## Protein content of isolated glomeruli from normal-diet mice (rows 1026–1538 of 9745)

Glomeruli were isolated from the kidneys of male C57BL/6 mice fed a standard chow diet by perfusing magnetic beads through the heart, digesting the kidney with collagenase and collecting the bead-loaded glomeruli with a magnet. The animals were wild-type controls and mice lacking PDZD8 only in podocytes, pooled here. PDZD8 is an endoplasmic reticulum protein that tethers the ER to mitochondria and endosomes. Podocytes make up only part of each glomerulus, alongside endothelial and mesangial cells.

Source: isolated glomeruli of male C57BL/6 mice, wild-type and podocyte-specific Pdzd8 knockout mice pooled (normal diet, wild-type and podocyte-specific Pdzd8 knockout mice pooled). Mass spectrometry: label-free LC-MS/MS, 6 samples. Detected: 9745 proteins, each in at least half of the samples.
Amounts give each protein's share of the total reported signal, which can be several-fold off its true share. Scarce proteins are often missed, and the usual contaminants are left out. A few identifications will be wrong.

| rank | gene name | protein id | share (%) |
| --- | --- | --- | --- |
| 1026 | Add3 | Q9QYB5 | 0.014 |
| 1027 | Dlat | Q8BMF4 | 0.014 |
| 1028 | Idh3b | Q91VA7 | 0.014 |
| 1029 | Psma3 | O70435 | 0.014 |
| 1030 | Vapa | Q9WV55 | 0.014 |
| 1031 | Gmds | Q8K0C9 | 0.014 |
| 1032 | Ap1m1 | P35585 | 0.014 |
| 1033 | Khdrbs1 | Q60749 | 0.014 |
| 1034 | Top1 | Q04750 | 0.014 |
| 1035 | Ppp1r7 | Q3UM45 | 0.014 |
| 1036 | Arpc5l | Q9D898 | 0.014 |
| 1037 | Ndufa13 | Q9ERS2 | 0.014 |
| 1038 | Rpl18 | P35980 | 0.014 |
| 1039 | Cryz | P47199 | 0.014 |
| 1040 | Rad23b | P54728 | 0.014 |
| 1041 | Pdia5 | Q921X9 | 0.014 |
| 1042 | Esyt2 | Q3TZZ7 | 0.014 |
| 1043 | Gpd1l | Q3ULJ0 | 0.014 |
| 1044 | Akap12 | Q9WTQ5 | 0.014 |
| 1045 | Marcks | P26645 | 0.014 |
| 1046 | Tnpo1 | Q8BFY9 | 0.014 |
| 1047 | Nme1 | P15532 | 0.014 |
| 1048 | Banf1 | O54962 | 0.014 |
| 1049 | Npl | Q9DCJ9 | 0.014 |
| 1050 | Psmd3 | P14685 | 0.014 |
| 1051 | Ap3d1 | O54774 | 0.014 |
| 1052 | Smtn | Q921U8 | 0.014 |
| 1053 | Dnajc3 | Q91YW3 | 0.014 |
| 1054 | Cul2 | Q9D4H8 | 0.014 |
| 1055 | Brk1 | Q91VR8 | 0.014 |
| 1056 | Rbbp4 | Q60972 | 0.014 |
| 1057 | Ephx2 | P34914 | 0.014 |
| 1058 | H2bc26 | Q8CGP0 | 0.014 |
| 1059 | Acad9 | Q8JZN5 | 0.014 |
| 1060 | Gstk1 | Q9DCM2 | 0.014 |
| 1061 | Slmap | Q3URD3 | 0.014 |
| 1062 | Lap3 | Q9CPY7 | 0.014 |
| 1063 | Kctd12 | Q6WVG3 | 0.014 |
| 1064 | Cdipt | Q8VDP6 | 0.014 |
| 1065 | Lrch1 | P62046 | 0.014 |
| 1066 | Etf1 | Q8BWY3 | 0.014 |
| 1067 | Nup98 | Q6PFD9 | 0.014 |
| 1068 | Trap1 | Q9CQN1 | 0.014 |
| 1069 | Tmed10 | Q9D1D4 | 0.014 |
| 1070 | Snx27 | Q3UHD6 | 0.014 |
| 1071 | Caskin2 | Q8VHK1 | 0.014 |
| 1072 | Ddt | O35215 | 0.014 |
| 1073 | Nup205 | A0A0J9YUD5 | 0.014 |
| 1074 | Ccar2 | Q8VDP4 | 0.014 |
| 1075 | Mtor | Q9JLN9 | 0.014 |
| 1076 | Gng12 | Q9DAS9 | 0.014 |
| 1077 | Sema3g | Q4LFA9 | 0.014 |
| 1078 | Ap1g1 | P22892 | 0.014 |
| 1079 | Exoc7 | O35250 | 0.014 |
| 1080 | Cops2 | P61202 | 0.014 |
| 1081 | Aldh1l1 | Q8R0Y6 | 0.014 |
| 1082 | Dock6 | Q8VDR9 | 0.014 |
| 1083 | Atp6v0d1 | P51863 | 0.014 |
| 1084 | Snu13 | Q9D0T1 | 0.014 |
| 1085 | Vps26b | Q8C0E2 | 0.014 |
| 1086 | Map1s | Q8C052 | 0.014 |
| 1087 | Pitpnb | P53811 | 0.014 |
| 1088 | Txnrd1 | Q9JMH6 | 0.014 |
| 1089 | Pds5b | Q4VA53 | 0.014 |
| 1090 | Ndufb8 | Q9D6J5 | 0.014 |
| 1091 | Pitpna | P53810 | 0.014 |
| 1092 | Fbll1 | Q80WS3 | 0.014 |
| 1093 | Sart3 | Q9JLI8 | 0.014 |
| 1094 | Pkp4 | Q68FH0 | 0.013 |
| 1095 | Csrp2 | P97314 | 0.013 |
| 1096 | Nrdc | Q8BHG1 | 0.013 |
| 1097 | Prkca | P20444 | 0.013 |
| 1098 | Hsd17b10 | O08756 | 0.013 |
| 1099 | Asap2 | Q7SIG6 | 0.013 |
| 1100 | Prxl2a | Q9CYH2 | 0.013 |
| 1101 | Prpf6 | Q91YR7 | 0.013 |
| 1102 | Ola1 | Q9CZ30 | 0.013 |
| 1103 | Sec23b | Q9D662 | 0.013 |
| 1104 | Ndufa8 | Q9DCJ5 | 0.013 |
| 1105 | Cmpk1 | Q9DBP5 | 0.013 |
| 1106 | Bphl | Q8R164 | 0.013 |
| 1107 | Hsd17b11 | Q9EQ06 | 0.013 |
| 1108 | Psmb5 | O55234 | 0.013 |
| 1109 | Cdh16 | O88338 | 0.013 |
| 1110 | Csde1 | Q91W50 | 0.013 |
| 1111 | Psmd5 | Q8BJY1 | 0.013 |
| 1112 | Acox1 | Q9R0H0 | 0.013 |
| 1113 | Ugt3a2 | Q8JZZ0 | 0.013 |
| 1114 | Rpl23 | P62830 | 0.013 |
| 1115 | Aldh3a2 | P47740 | 0.013 |
| 1116 | Fis1 | Q9CQ92 | 0.013 |
| 1117 | Tmed9 | Q99KF1 | 0.013 |
| 1118 | Eif5 | P59325 | 0.013 |
| 1119 | Pnp | P23492 | 0.013 |
| 1120 | Vps13c | Q8BX70 | 0.013 |
| 1121 | Dbn1 | Q9QXS6 | 0.013 |
| 1122 | Coro2a | Q8C0P5 | 0.013 |
| 1123 | Ndufs8 | Q8K3J1 | 0.013 |
| 1124 | Rpl34 | Q9D1R9 | 0.013 |
| 1125 | Cpq | Q9WVJ3 | 0.013 |
| 1126 | Keg1 | Q9DCY0 | 0.013 |
| 1127 | Ide | Q9JHR7 | 0.013 |
| 1128 | Tm9sf3 | Q9ET30 | 0.013 |
| 1129 | Col18a1 | P39061 | 0.013 |
| 1130 | Cstb | Q62426 | 0.013 |
| 1131 | Dync1li2 | Q6PDL0 | 0.013 |
| 1132 | Mars1 | Q68FL6 | 0.013 |
| 1133 | Ptpro | E9Q612 | 0.013 |
| 1134 | Ndufb6 | Q3UIU2 | 0.013 |
| 1135 | Cops7a | Q9CZ04 | 0.013 |
| 1136 | Npepl1 | Q6NSR8 | 0.013 |
| 1137 | Strap | Q9Z1Z2 | 0.013 |
| 1138 | Polr2b | Q8CFI7 | 0.013 |
| 1139 | Psmc4 | P54775 | 0.013 |
| 1140 | Actl6a | Q9Z2N8 | 0.013 |
| 1141 | Tpt1 | P63028 | 0.013 |
| 1142 | Epn3 | Q91W69 | 0.013 |
| 1143 | Psmd13 | Q9WVJ2 | 0.013 |
| 1144 | Cyp20a1 | Q8BKE6 | 0.013 |
| 1145 | Hm13 | Q9D8V0 | 0.013 |
| 1146 | Abce1 | P61222 | 0.013 |
| 1147 | Shmt2 | Q9CZN7 | 0.013 |
| 1148 | Bdh1 | Q80XN0 | 0.013 |
| 1149 | Pkp2 | Q9CQ73 | 0.013 |
| 1150 | Ago2 | Q8CJG0 | 0.013 |
| 1151 | Farsb | Q9WUA2 | 0.013 |
| 1152 | Puf60 | Q3UEB3 | 0.013 |
| 1153 | Osbp | Q3B7Z2 | 0.013 |
| 1154 | Nmt1 | O70310 | 0.013 |
| 1155 | Xdh | Q00519 | 0.013 |
| 1156 | Abcf1 | Q6P542 | 0.013 |
| 1157 | Ston1 | Q8CDJ8 | 0.013 |
| 1158 | Entpd1 | P55772 | 0.013 |
| 1159 | Tmem43 | Q9DBS1 | 0.013 |
| 1160 | Smarcc2 | Q6PDG5 | 0.013 |
| 1161 | Gpx3 | P46412 | 0.013 |
| 1162 | Prrc2a | Q7TSC1 | 0.013 |
| 1163 | Rps26 | P62855 | 0.013 |
| 1164 | Jak1 | P52332 | 0.013 |
| 1165 | Eif3i | Q9QZD9 | 0.012 |
| 1166 | Trim25 | Q61510 | 0.012 |
| 1167 | Sun1 | Q9D666 | 0.012 |
| 1168 | Sec23ip | Q6NZC7 | 0.012 |
| 1169 | Igfbp7 | Q61581 | 0.012 |
| 1170 | Susd2 | Q9DBX3 | 0.012 |
| 1171 | Prkg1 | P0C605 | 0.012 |
| 1172 | Kctd12b | Q8C7J6 | 0.012 |
| 1173 | Srprb | P47758 | 0.012 |
| 1174 | Elmo1 | Q8BPU7 | 0.012 |
| 1175 | Mcam | Q8R2Y2 | 0.012 |
| 1176 | Spr | Q64105 | 0.012 |
| 1177 | Exoc5 | Q3TPX4 | 0.012 |
| 1178 | Septin4 | P28661 | 0.012 |
| 1179 | Dnaja1 | P63037 | 0.012 |
| 1180 | Grb2 | Q60631 | 0.012 |
| 1181 | Tmem65 | Q4VAE3 | 0.012 |
| 1182 | Npr3 | P70180 | 0.012 |
| 1183 | Oxsr1 | Q6P9R2 | 0.012 |
| 1184 | Mat2b | Q99LB6 | 0.012 |
| 1185 | Crip2 | Q9DCT8 | 0.012 |
| 1186 | Pmm2 | Q9Z2M7 | 0.012 |
| 1187 | Txndc5 | Q91W90 | 0.012 |
| 1188 | Ptpn23 | Q6PB44 | 0.012 |
| 1189 | Hnrnpll | Q921F4 | 0.012 |
| 1190 | Acsl1 | P41216 | 0.012 |
| 1191 | Cacybp | Q9CXW3 | 0.012 |
| 1192 | Cdc42bpa | Q3UU96 | 0.012 |
| 1193 | Cul5 | Q9D5V5 | 0.012 |
| 1194 | Smchd1 | Q6P5D8 | 0.012 |
| 1195 | Manba | Q8K2I4 | 0.012 |
| 1196 | Parp14 | Q2EMV9 | 0.012 |
| 1197 | Rnf213 | E9Q555 | 0.012 |
| 1198 | Hpcal1 | P62748 | 0.012 |
| 1199 | Rab18 | P35293 | 0.012 |
| 1200 | Agpat4 | Q8K4X7 | 0.012 |
| 1201 | Psma2 | P49722 | 0.012 |
| 1202 | Hsd17b12 | O70503 | 0.012 |
| 1203 | Gsk3b | Q9WV60 | 0.012 |
| 1204 | Usp35 | M0QWN7 | 0.012 |
| 1205 | Slc25a24 | Q8BMD8 | 0.012 |
| 1206 | Acad8 | Q9D7B6 | 0.012 |
| 1207 | Hprt1 | P00493 | 0.012 |
| 1208 | Clasp1 | Q80TV8 | 0.012 |
| 1209 | Ube3a | O08759 | 0.012 |
| 1210 | Hars1 | Q61035 | 0.012 |
| 1211 | Hmga1 | P17095 | 0.012 |
| 1212 | Pdxk | Q8K183 | 0.012 |
| 1213 | Eif4b | Q8BGD9 | 0.012 |
| 1214 | Ndufc2 | Q9CQ54 | 0.012 |
| 1215 | Rida | P52760 | 0.012 |
| 1216 | Clip2 | Q9Z0H8 | 0.012 |
| 1217 | Vps35l | Q8BWQ6 | 0.012 |
| 1218 | Tecr | Q9CY27 | 0.012 |
| 1219 | Pecam1 | Q08481 | 0.012 |
| 1220 | Snrpd1 | P62315 | 0.012 |
| 1221 | Unc45a | Q99KD5 | 0.012 |
| 1222 | Glyat | Q91XE0 | 0.012 |
| 1223 | Arhgap28 | Q8BN58 | 0.012 |
| 1224 | Plcl1 | Q3USB7 | 0.012 |
| 1225 | Ctbp1 | O88712 | 0.012 |
| 1226 | Caprin1 | Q60865 | 0.012 |
| 1227 | Tor1aip1 | Q921T2 | 0.012 |
| 1228 | Gls | D3Z7P3 | 0.012 |
| 1229 | Bub3 | Q9WVA3 | 0.012 |
| 1230 | Letm1 | Q9Z2I0 | 0.012 |
| 1231 | Pcp4l1 | Q6W8Q3 | 0.012 |
| 1232 | Pfkm | P47857 | 0.012 |
| 1233 | Rabgap1 | A2AWA9 | 0.012 |
| 1234 | Nck2 | O55033 | 0.012 |
| 1235 | Ppm1f | Q8CGA0 | 0.012 |
| 1236 | Trappc8 | A0A286YCX6 | 0.011 |
| 1237 | Asph | Q8BSY0 | 0.011 |
| 1238 | Gclc | P97494 | 0.011 |
| 1239 | Mapre1 | Q61166 | 0.011 |
| 1240 | Csad | Q9DBE0 | 0.011 |
| 1241 | Glrx3 | Q9CQM9 | 0.011 |
| 1242 | Dennd1a | Q8K382 | 0.011 |
| 1243 | Hibadh | Q99L13 | 0.011 |
| 1244 | Lypla1 | P97823 | 0.011 |
| 1245 | Lama1 | P19137 | 0.011 |
| 1246 | Hdgfl3 | Q9JMG7 | 0.011 |
| 1247 | Rad50 | P70388 | 0.011 |
| 1248 | Erp44 | Q9D1Q6 | 0.011 |
| 1249 | Cdkn1c | P49919 | 0.011 |
| 1250 | Add2 | Q9QYB8 | 0.011 |
| 1251 | Nt5c | Q9JM14 | 0.011 |
| 1252 | Ube2k | P61087 | 0.011 |
| 1253 | Rpl21 | O09167 | 0.011 |
| 1254 | Magoh | P61327 | 0.011 |
| 1255 | Tbc1d1 | Q60949 | 0.011 |
| 1256 | Septin2 | P42208 | 0.011 |
| 1257 | Pald1 | P70261 | 0.011 |
| 1258 | Snrnp70 | Q62376 | 0.011 |
| 1259 | Lin7c | O88952 | 0.011 |
| 1260 | Ctnnb1 | Q02248 | 0.011 |
| 1261 | Raly | Q64012 | 0.011 |
| 1262 | Rigi | Q6Q899 | 0.011 |
| 1263 | Psmd12 | Q9D8W5 | 0.011 |
| 1264 | Itprid2 | Q922B9 | 0.011 |
| 1265 | Lrrc47 | Q505F5 | 0.011 |
| 1266 | Rpl15 | Q9CZM2 | 0.011 |
| 1267 | Pfkl | P12382 | 0.011 |
| 1268 | Diaph1 | O08808 | 0.011 |
| 1269 | Swap70 | Q6A028 | 0.011 |
| 1270 | Phactr4 | Q501J7 | 0.011 |
| 1271 | Agfg1 | Q8K2K6 | 0.011 |
| 1272 | Naa15 | Q80UM3 | 0.011 |
| 1273 | Ptgs1 | P22437 | 0.011 |
| 1274 | Thrap3 | Q569Z6 | 0.011 |
| 1275 | Trip10 | Q8CJ53 | 0.011 |
| 1276 | Gpd1 | P13707 | 0.011 |
| 1277 | Rpl3 | P27659 | 0.011 |
| 1278 | Cops7b | Q8BV13 | 0.011 |
| 1279 | Ap3b1 | Q9Z1T1 | 0.011 |
| 1280 | Erlin2 | Q8BFZ9 | 0.011 |
| 1281 | Hnrnpab | Q99020 | 0.011 |
| 1282 | Erbin | Q80TH2 | 0.011 |
| 1283 | Camk2d | Q6PHZ2 | 0.011 |
| 1284 | Purb | O35295 | 0.011 |
| 1285 | Itga2 | Q62469 | 0.011 |
| 1286 | Otub1 | Q7TQI3 | 0.011 |
| 1287 | Eif4g3 | Q80XI3 | 0.011 |
| 1288 | Snrpa1 | P57784 | 0.011 |
| 1289 | Supt5h | O55201 | 0.011 |
| 1290 | Hnrnph1 | O35737 | 0.011 |
| 1291 | Prkar1a | Q9DBC7 | 0.011 |
| 1292 | Mogs | Q80UM7 | 0.011 |
| 1293 | Uba2 | Q9Z1F9 | 0.011 |
| 1294 | Inpp5a | Q7TNC9 | 0.011 |
| 1295 | Mrc2 | Q64449 | 0.011 |
| 1296 | Rab5a | Q9CQD1 | 0.011 |
| 1297 | Txnl1 | Q8CDN6 | 0.011 |
| 1298 | Mapk3 | Q63844 | 0.011 |
| 1299 | Psmb7 | P70195 | 0.011 |
| 1300 | Slc25a1 | Q8JZU2 | 0.011 |
| 1301 | Ppp6r3 | Q922D4 | 0.011 |
| 1302 | Plcb1 | Q9Z1B3 | 0.011 |
| 1303 | Dock9 | Q8BIK4 | 0.011 |
| 1304 | Sec24c | G3X972 | 0.011 |
| 1305 | Elmo2 | Q8BHL5 | 0.011 |
| 1306 | Ppme1 | Q8BVQ5 | 0.011 |
| 1307 | Npnt | Q91V88 | 0.011 |
| 1308 | Abr | Q5SSL4 | 0.011 |
| 1309 | Fblim1 | Q71FD7 | 0.011 |
| 1310 | Syne2 | Q6ZWQ0 | 0.011 |
| 1311 | Atp8a1 | P70704 | 0.011 |
| 1312 | Atxn10 | P28658 | 0.011 |
| 1313 | Plekha5 | E9Q6H8 | 0.011 |
| 1314 | Pecr | Q99MZ7 | 0.011 |
| 1315 | Pipox | Q9D826 | 0.011 |
| 1316 | Timp3 | P39876 | 0.011 |
| 1317 | Xpo7 | Q9EPK7 | 0.011 |
| 1318 | Afap1 | Q80YS6 | 0.011 |
| 1319 | Usp7 | Q6A4J8 | 0.011 |
| 1320 | Cops4 | O88544 | 0.01 |
| 1321 | Psmb6 | Q60692 | 0.01 |
| 1322 | Svil | Q8K4L3 | 0.01 |
| 1323 | Tecpr1 | Q80VP0 | 0.01 |
| 1324 | Ppp1r9b | Q6R891 | 0.01 |
| 1325 | Ak2 | Q9WTP6 | 0.01 |
| 1326 | Maoa | Q64133 | 0.01 |
| 1327 | Arhgef7 | Q9ES28 | 0.01 |
| 1328 | Aak1 | Q3UHJ0 | 0.01 |
| 1329 | Itsn1 | Q9Z0R4 | 0.01 |
| 1330 | Ipo5 | Q8BKC5 | 0.01 |
| 1331 | Napg | Q9CWZ7 | 0.01 |
| 1332 | Rps24 | P62849 | 0.01 |
| 1333 | Mrgprf | Q8VCJ6 | 0.01 |
| 1334 | Uchl1 | Q9R0P9 | 0.01 |
| 1335 | Tmed7 | D3YZZ5 | 0.01 |
| 1336 | Pepd | Q11136 | 0.01 |
| 1337 | Synj1 | Q8CHC4 | 0.01 |
| 1338 | Gphn | Q8BUV3 | 0.01 |
| 1339 | Psmd14 | O35593 | 0.01 |
| 1340 | Plpbp | Q9Z2Y8 | 0.01 |
| 1341 | Dpp3 | Q99KK7 | 0.01 |
| 1342 | Fgd5 | Q80UZ0 | 0.01 |
| 1343 | Hibch | Q8QZS1 | 0.01 |
| 1344 | Sntb1 | Q99L88 | 0.01 |
| 1345 | Inf2 | Q0GNC1 | 0.01 |
| 1346 | Tbcb | Q9D1E6 | 0.01 |
| 1347 | Ces2e | Q8BK48 | 0.01 |
| 1348 | Hnrnpdl | Q9Z130 | 0.01 |
| 1349 | Ndrg1 | Q62433 | 0.01 |
| 1350 | Elob | P62869 | 0.01 |
| 1351 | Grn | P28798 | 0.01 |
| 1352 | Stx7 | O70439 | 0.01 |
| 1353 | Csk | P41241 | 0.01 |
| 1354 | Ddx23 | D3Z0M9 | 0.01 |
| 1355 | Vps25 | Q9CQ80 | 0.01 |
| 1356 | Abracl | Q4KML4 | 0.01 |
| 1357 | Clint1 | Q99KN9 | 0.01 |
| 1358 | Mta2 | Q9R190 | 0.01 |
| 1359 | Lcp1 | Q61233 | 0.01 |
| 1360 | Hook3 | Q8BUK6 | 0.01 |
| 1361 | Hdhd2 | Q3UGR5 | 0.01 |
| 1362 | Cmtr1 | Q9DBC3 | 0.01 |
| 1363 | Eif5b | Q05D44 | 0.01 |
| 1364 | Dusp3 | Q9D7X3 | 0.01 |
| 1365 | Ergic1 | Q9DC16 | 0.01 |
| 1366 | Jcad | Q5DTX6 | 0.01 |
| 1367 | Acss1 | Q99NB1 | 0.01 |
| 1368 | Dao | P18894 | 0.01 |
| 1369 | Galk1 | Q9R0N0 | 0.01 |
| 1370 | Cttnbp2nl | Q99LJ0 | 0.01 |
| 1371 | Tpm3-rs7 | D3Z2H9 | 0.01 |
| 1372 | Aoc3 | O70423 | 0.01 |
| 1373 | Tom1 | O88746 | 0.01 |
| 1374 | Naca | P70670 | 0.01 |
| 1375 | Lyn | P25911 | 0.01 |
| 1376 | Nit1 | Q8VDK1 | 0.01 |
| 1377 | Bzw1 | Q9CQC6 | 0.01 |
| 1378 | Ctsz | Q9WUU7 | 0.01 |
| 1379 | Sarnp | Q9D1J3 | 0.01 |
| 1380 | Nae1 | Q8VBW6 | 0.01 |
| 1381 | Cd47 | Q61735 | 0.0099 |
| 1382 | Arhgap24 | Q8C4V1 | 0.0099 |
| 1383 | Naga | Q9QWR8 | 0.0099 |
| 1384 | Cnn1 | Q08091 | 0.0099 |
| 1385 | Cops5 | O35864 | 0.0099 |
| 1386 | Pcmt1 | P23506 | 0.0099 |
| 1387 | Acin1 | Q9JIX8 | 0.0099 |
| 1388 | Eloc | P83940 | 0.0099 |
| 1389 | Mug1 | P28665 | 0.0099 |
| 1390 | Arpin | Q9D0A3 | 0.0099 |
| 1391 | Gbe1 | Q9D6Y9 | 0.0099 |
| 1392 | Uroc1 | Q8VC12 | 0.0099 |
| 1393 | Nos3 | P70313 | 0.0099 |
| 1394 | Mtarc2 | Q922Q1 | 0.0099 |
| 1395 | Hsph1 | Q61699 | 0.0099 |
| 1396 | Arl8a | Q8VEH3 | 0.0099 |
| 1397 | Tcerg1 | Q8CGF7 | 0.0098 |
| 1398 | Mon2 | Q80TL7 | 0.0098 |
| 1399 | Nxf1 | Q99JX7 | 0.0098 |
| 1400 | Pcyox1 | Q9CQF9 | 0.0098 |
| 1401 | Nudc | O35685 | 0.0098 |
| 1402 | Baz1b | Q9Z277 | 0.0098 |
| 1403 | Pgam2 | O70250 | 0.0098 |
| 1404 | Fasn | P19096 | 0.0098 |
| 1405 | Diaph2 | O70566 | 0.0098 |
| 1406 | Golga2 | Q921M4 | 0.0098 |
| 1407 | Lrrc8c | Q8R502 | 0.0098 |
| 1408 | Wasl | Q91YD9 | 0.0098 |
| 1409 | Rala | P63321 | 0.0098 |
| 1410 | Golim4 | Q8BXA1 | 0.0098 |
| 1411 | Ca2 | P00920 | 0.0098 |
| 1412 | Fkbp3 | Q62446 | 0.0098 |
| 1413 | Nup155 | Q99P88 | 0.0098 |
| 1414 | Eif3m | Q99JX4 | 0.0097 |
| 1415 | Birc6 | O88738 | 0.0097 |
| 1416 | Bpnt1 | Q9Z0S1 | 0.0097 |
| 1417 | Hspa4l | P48722 | 0.0097 |
| 1418 | Parp4 | E9PYK3 | 0.0097 |
| 1419 | Sash1 | P59808 | 0.0097 |
| 1420 | Pfas | Q5SUR0 | 0.0097 |
| 1421 | Pla2g4a | P47713 | 0.0097 |
| 1422 | Ldhd | Q7TNG8 | 0.0097 |
| 1423 | Acadsb | Q9DBL1 | 0.0097 |
| 1424 | Fkbp5 | Q64378 | 0.0097 |
| 1425 | Ppp1r12c | Q3UMT1 | 0.0097 |
| 1426 | Akr1b7 | P21300 | 0.0097 |
| 1427 | Basp1 | Q91XV3 | 0.0097 |
| 1428 | Fat1 | A0A1L1SQU7 | 0.0097 |
| 1429 | Snta1 | Q61234 | 0.0097 |
| 1430 | Adss2 | P46664 | 0.0096 |
| 1431 | Sardh | Q99LB7 | 0.0096 |
| 1432 | Slain2 | Q8CI08 | 0.0096 |
| 1433 | Rdh1 | Q8CGV4 | 0.0096 |
| 1434 | Ccdc22 | Q9JIG7 | 0.0096 |
| 1435 | Aip | O08915 | 0.0096 |
| 1436 | Parp1 | P11103 | 0.0096 |
| 1437 | Arhgef2 | Q60875 | 0.0096 |
| 1438 | Snrnp40 | Q6PE01 | 0.0096 |
| 1439 | Mia3 | Q8BI84 | 0.0095 |
| 1440 | Sh2d4a | Q9D7V1 | 0.0095 |
| 1441 | Hint2 | Q9D0S9 | 0.0095 |
| 1442 | Nap1l4 | Q78ZA7 | 0.0095 |
| 1443 | Fmnl2 | A2APV2 | 0.0095 |
| 1444 | Rbpms | Q9WVB0 | 0.0095 |
| 1445 | Sugt1 | Q9CX34 | 0.0095 |
| 1446 | Papss1 | Q60967 | 0.0095 |
| 1447 | Ptpn1 | P35821 | 0.0094 |
| 1448 | Nans | Q99J77 | 0.0094 |
| 1449 | Dcps | Q9DAR7 | 0.0094 |
| 1450 | Atxn2l | Q7TQH0 | 0.0094 |
| 1451 | Mgll | O35678 | 0.0094 |
| 1452 | Ankfy1 | Q810B6 | 0.0094 |
| 1453 | Atp6v0a1 | Q9Z1G4 | 0.0094 |
| 1454 | Gps1 | Q99LD4 | 0.0094 |
| 1455 | Rpl36a | P83882 | 0.0094 |
| 1456 | Itga7 | Q61738 | 0.0094 |
| 1457 | Npm1 | Q61937 | 0.0093 |
| 1458 | Rbm25 | B2RY56 | 0.0093 |
| 1459 | Gna13 | P27601 | 0.0093 |
| 1460 | Sh3glb2 | Q8R3V5 | 0.0093 |
| 1461 | Dennd3 | A2RT67 | 0.0093 |
| 1462 | Hectd1 | Q69ZR2 | 0.0093 |
| 1463 | Qdpr | Q8BVI4 | 0.0093 |
| 1464 | Pgrmc2 | Q80UU9 | 0.0093 |
| 1465 | Fyco1 | Q8VDC1 | 0.0093 |
| 1466 | Atp6v1h | Q8BVE3 | 0.0093 |
| 1467 | Rad21 | Q61550 | 0.0093 |
| 1468 | Phldb1 | Q6PDH0 | 0.0093 |
| 1469 | Stt3b | Q3TDQ1 | 0.0092 |
| 1470 | Hnrnpa0 | Q9CX86 | 0.0092 |
| 1471 | Ostf1 | Q62422 | 0.0092 |
| 1472 | Klc2 | O88448 | 0.0092 |
| 1473 | Dip2b | Q3UH60 | 0.0092 |
| 1474 | Ptpn13 | Q64512 | 0.0092 |
| 1475 | Ndufa12 | Q7TMF3 | 0.0092 |
| 1476 | App | P12023 | 0.0092 |
| 1477 | Tpd52 | Q62393 | 0.0092 |
| 1478 | Plekhg1 | A0A5F8MPP0 | 0.0092 |
| 1479 | Ttll12 | Q3UDE2 | 0.0092 |
| 1480 | Twf2 | Q9Z0P5 | 0.0091 |
| 1481 | Fxr1 | Q61584 | 0.0091 |
| 1482 | Esam | Q925F2 | 0.0091 |
| 1483 | Ddx42 | Q810A7 | 0.0091 |
| 1484 | Sec63 | Q8VHE0 | 0.0091 |
| 1485 | Son | Q9QX47 | 0.0091 |
| 1486 | Scrn2 | Q8VCA8 | 0.0091 |
| 1487 | Ube2d2b | Q6ZWY6 | 0.0091 |
| 1488 | Ttc38 | A3KMP2 | 0.0091 |
| 1489 | Itpkb | B2RXC2 | 0.0091 |
| 1490 | Plxnb1 | Q8CJH3 | 0.0091 |
| 1491 | Pnkp | Q9JLV6 | 0.0091 |
| 1492 | Mcc | E9PWI3 | 0.0091 |
| 1493 | Gucy1a2 | F8VQK3 | 0.009 |
| 1494 | Ran | P62827 | 0.009 |
| 1495 | Rps20 | P60867 | 0.009 |
| 1496 | Acbd3 | Q8BMP6 | 0.009 |
| 1497 | Sgta | Q8BJU0 | 0.009 |
| 1498 | Lnpep | Q8C129 | 0.009 |
| 1499 | Peak1 | Q69Z38 | 0.009 |
| 1500 | Acyp1 | P56376 | 0.009 |
| 1501 | Emd | O08579 | 0.009 |
| 1502 | Gart | Q64737 | 0.009 |
| 1503 | Tmx3 | Q8BXZ1 | 0.009 |
| 1504 | Lama4 | P97927 | 0.009 |
| 1505 | Glb1 | P23780 | 0.0089 |
| 1506 | Cbr3 | Q8K354 | 0.0089 |
| 1507 | Inppl1 | Q6P549 | 0.0089 |
| 1508 | Eif3g | Q9Z1D1 | 0.0089 |
| 1509 | Gapvd1 | Q6PAR5 | 0.0089 |
| 1510 | Uba6 | Q8C7R4 | 0.0089 |
| 1511 | Fn3krp | Q8K274 | 0.0088 |
| 1512 | Ckap4 | Q8BMK4 | 0.0088 |
| 1513 | Dhrs1 | Q99L04 | 0.0088 |
| 1514 | Dynlrb1 | P62627 | 0.0088 |
| 1515 | Bag6 | Q9Z1R2 | 0.0088 |
| 1516 | Acap2 | Q6ZQK5 | 0.0088 |
| 1517 | Cfh | P06909 | 0.0088 |
| 1518 | Dhdh | Q9DBB8 | 0.0088 |
| 1519 | Srp72 | F8VQC1 | 0.0088 |
| 1520 | Tomm70 | Q9CZW5 | 0.0088 |
| 1521 | Rangap1 | P46061 | 0.0088 |
| 1522 | Cpsf6 | Q6NVF9 | 0.0088 |
| 1523 | Mtrex | Q9CZU3 | 0.0087 |
| 1524 | Sec61b | Q9CQS8 | 0.0087 |
| 1525 | Araf | P04627 | 0.0087 |
| 1526 | Apeh | Q8R146 | 0.0087 |
| 1527 | Agl | F8VPN4 | 0.0087 |
| 1528 | Sfxn1 | Q99JR1 | 0.0087 |
| 1529 | Arl3 | Q9WUL7 | 0.0087 |
| 1530 | Pdcd6 | P12815 | 0.0087 |
| 1531 | Tor4a | Q8BH02 | 0.0087 |
| 1532 | Ptpn9 | O35239 | 0.0087 |
| 1533 | Gar1 | Q9CY66 | 0.0087 |
| 1534 | Rufy1 | Q8BIJ7 | 0.0086 |
| 1535 | Atg7 | Q9D906 | 0.0086 |
| 1536 | Mapk12 | O08911 | 0.0086 |
| 1537 | Efl1 | Q8C0D5 | 0.0086 |
| 1538 | Hgs | Q99LI8 | 0.0086 |